Title: At2g35790 transmembrane protein, Arabidopsis thaliana

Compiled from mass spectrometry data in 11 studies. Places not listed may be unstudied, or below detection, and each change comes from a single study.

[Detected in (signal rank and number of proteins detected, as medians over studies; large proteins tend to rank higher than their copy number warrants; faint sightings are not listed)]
• mature pollen [#950 of 3700 (1 study)]
• cell suspension culture [#1500 of 4800 (1 study)]
• cultured cells [#1800 of 3500 (3 studies, 1800 to 4100)]
• whole plant [#2500 of 3700 (1 study)]
• seedling [#3200 of 5000 (1 study)]

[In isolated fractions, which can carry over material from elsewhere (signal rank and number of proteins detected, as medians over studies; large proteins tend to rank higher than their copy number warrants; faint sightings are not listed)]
• root, plasma membrane [#1400 of 4800 (1 study)]

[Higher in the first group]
• ciaf1-1 mutant vs wild type Col-0, in leaves of mature rosette of Arabidopsis thaliana: 1.4x (n=2)

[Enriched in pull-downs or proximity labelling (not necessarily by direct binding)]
• IMTACT affinity-purified vs crude mitochondrial fraction, flower buds, in mitochondria from flower buds of Arabidopsis thaliana expressing the IMTACT construct: 2x (n=4)
• mRACE pull-down of MTF-labelled mitochondria vs wild-type negative control, seedlings, in mRACE affinity purifications from seedlings of Arabidopsis thaliana: 2.4x (n=4)